# Aminopentanoic acid

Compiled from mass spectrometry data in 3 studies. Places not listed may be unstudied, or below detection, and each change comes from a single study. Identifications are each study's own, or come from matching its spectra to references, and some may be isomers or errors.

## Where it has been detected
pancreas (Homo sapiens) — 1 study
blood serum (Homo sapiens) — 1 study
blood plasma (Mus musculus) — 1 study